== ppiB – Peptidyl-prolyl cis-trans isomerase in Pseudomonas aeruginosa ==

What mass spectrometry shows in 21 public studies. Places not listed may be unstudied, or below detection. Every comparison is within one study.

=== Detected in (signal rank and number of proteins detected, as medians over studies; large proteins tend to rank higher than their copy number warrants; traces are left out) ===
* intracellular in epithelial cells (Pseudomonas aeruginosa with Homo sapiens): no. 240 of 4200 (1 study)
* cultured cells: no. 240 of 2700 (14 studies, middle half 220 to 290)
* cultured cells (Pseudomonas aeruginosa with Pseudomonas phage phiKZ): no. 370 of 3000 (2 studies, 300 to 430)
* cultured cells (Pseudomonas aeruginosa with Pseudomonas phage WCHPA-P1): no. 1300 of 3400 (1 study)

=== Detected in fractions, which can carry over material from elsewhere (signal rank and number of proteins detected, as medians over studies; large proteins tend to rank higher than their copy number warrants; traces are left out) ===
* cultured cells, soluble fraction: no. 86 of 2200 (1 study)
* cultured cells, cell surface: no. 120 of 930 (1 study)
* cultured cells, extracellular vesicles: no. 270 of 1800 (1 study)

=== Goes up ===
* nutrient-replete growth vs 48 h nitrogen starvation — Pseudomonas aeruginosa UCBPP-PA14 cells in MOPS minimal medium — 2.3x (n=4)

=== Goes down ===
* carbenicillin (4 h) vs untreated 4 h control — Pseudomonas aeruginosa clinical isolate LESB58 grown in cation-adjusted Mueller-Hinton broth — 1.8x (n=4)

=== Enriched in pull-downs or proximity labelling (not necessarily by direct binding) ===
* heme probe IW02 vs DMSO — probe-labelled, biotin-enriched proteins from Pseudomonas aeruginosa PAO1 cells — 2.4x (n=4)
* DXPS-ABP 1 adduct pull-down vs biotin control — pull-downs from Pseudomonas aeruginosa PAO1 lysate with immobilized DXPS-ABP 1 adducts — 2.1x (n=3, technical repeats)

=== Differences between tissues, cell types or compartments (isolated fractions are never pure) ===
* polyphosphate granule-enriched pellet vs whole cell lysate — Pseudomonas aeruginosa UCBPP-PA14 cells grown in minimal medium — quantified only in Whole lysate (n=2)